== Bacillus subtilis yueD (Benzil reductase ((S)-benzoin forming)) [O32099] ==

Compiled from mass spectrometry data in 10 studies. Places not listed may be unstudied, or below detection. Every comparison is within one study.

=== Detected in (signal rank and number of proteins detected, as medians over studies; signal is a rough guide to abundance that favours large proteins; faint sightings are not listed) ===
- pellicle biofilm	#760 of 2500 (1 study)
- cultured cells	#780 of 1700 (6 studies, 350 to 1100)
- spores	#830 of 1500 (2 studies, 800 to 860)
- spores and germinating cells	#900 of 1500 (1 study)

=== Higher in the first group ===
- Bacillus subtilis PY79 cells with clean deletion of rsbRA-rsbS and all other stressosome components; 3% ethanol (60 min) vs untreated, in stressosome deletion strain: 1.7× (n=3)